A0A0D9S9R6, COX6C domain-containing protein in Chlorocebus sabaeus

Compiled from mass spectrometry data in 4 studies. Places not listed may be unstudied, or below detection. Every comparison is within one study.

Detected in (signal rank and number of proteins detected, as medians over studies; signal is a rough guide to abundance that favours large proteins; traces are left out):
- COS-7 cells — #760 of 7900 (1 study)
- Vero E6 cells — #1500 of 5100 (2 studies, 100 to 3000)
- Vero E6 cells (Chlorocebus sabaeus with Severe acute respiratory syndrome coronavirus 2) — #1600 of 4400 (3 studies, 230 to 3300)